**BT_2622, Xylan alpha-1,2-glucuronidase (EC 3.2.1.131), Bacteroides thetaiotaomicron**

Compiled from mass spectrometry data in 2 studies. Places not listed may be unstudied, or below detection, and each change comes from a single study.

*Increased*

- Bacteroides thetaiotaomicron VPI-5482 cultures in minimal medium; yeast protein vs glucose as sole carbon source: quantified only in Yeast protein (n=3)
- whole cells of Bacteroides thetaiotaomicron VPI-5482; rokA (glucokinase) deletion vs wild type: quantified only in Δglk (n=5)

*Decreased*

- Bacteroides thetaiotaomicron VPI-5482 cultures in minimal medium; egg-white protein vs yeast protein as sole carbon source: quantified only in Yeast protein (n=4)